**Arabidopsis thaliana MSJ1.9 2-nitropropane dioxygenase-like protein [Q9FMG0]**

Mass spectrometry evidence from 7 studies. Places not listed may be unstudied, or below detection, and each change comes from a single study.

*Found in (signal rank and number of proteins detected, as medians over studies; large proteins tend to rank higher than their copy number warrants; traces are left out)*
seed — rank 690 of 4600 (2 studies, 680 to 690)
whole plant — rank 5000 of 10000 (1 study)

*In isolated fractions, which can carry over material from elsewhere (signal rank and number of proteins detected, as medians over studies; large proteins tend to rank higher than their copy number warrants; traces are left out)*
seed, polysomes — rank 590 of 5300 (1 study)
seed, monosomes — rank 700 of 6300 (1 study)
cell suspension culture, soluble fraction — rank 1500 of 6000 (1 study)

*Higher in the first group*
Cvi-0 vs Col-0, imbibed seeds, monosomal fraction — seeds of Arabidopsis thaliana accession Cvi-0 vs seeds of Arabidopsis thaliana accession Col-0 — 4.3-fold (n=3)
Cvi-0 vs Col-0, imbibed seeds, polysomal fraction — seeds of Arabidopsis thaliana accession Cvi-0 vs seeds of Arabidopsis thaliana accession Col-0 — 2.9-fold (n=3)

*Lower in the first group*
G. diazotrophicus PAL5 volatiles (21 days) vs no volatiles — roots of Arabidopsis thaliana seedlings — 1.8-fold (n=3)
imbibed (48 h) vs freshly harvested seeds, polysomal fraction — seeds of Arabidopsis thaliana accession Col-0 — 4-fold (n=3)
lincomycin vs untreated, in Col-0 — 6-day-old Arabidopsis thaliana Col-0 seedlings — 1.7-fold (n=3)